Periplasmic protein (PP_3800), Pseudomonas putida [Q88GC4]

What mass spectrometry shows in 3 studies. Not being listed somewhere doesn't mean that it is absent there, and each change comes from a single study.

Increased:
Pseudomonas putida KT2440 wild-type strain cultures; acetate vs glucose as carbon source: 3.1× (n=3)
rhamnolipid-producing Pseudomonas putida JAG1 (KT2440 derivative) cells grown in M9 mineral medium; acetate vs glucose as sole carbon source: 2.3× (n=5)
genome-reduced Pseudomonas putida KT2440 SEM1.4 cells grown on acetate minimal medium; gacA E197K and fabB L77P double mutant vs parental strain, both grown in 100 mM acetate: 2.1× (n=4)